**I79_018295 – G-rich sequence factor 1, Cricetulus griseus**

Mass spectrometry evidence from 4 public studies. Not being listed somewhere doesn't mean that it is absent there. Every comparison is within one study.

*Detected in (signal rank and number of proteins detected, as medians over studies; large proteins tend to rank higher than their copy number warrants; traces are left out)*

CHO-K1GS cells  #880 of 4700 (1 study)
CHO-K1 cells  #1700 of 4400 (3 studies, 1700 to 1900)

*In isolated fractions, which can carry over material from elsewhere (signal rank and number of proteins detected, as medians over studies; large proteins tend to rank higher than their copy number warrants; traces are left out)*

CHO cells, subcellular fractions pooled  #1200 of 4600 (1 study)

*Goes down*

stationary phase (168 h) vs exponential growth phase (96 h) — non-antibody-producing CHO-K1GS cells grown in shake-flask culture — 1.5-fold (n=4)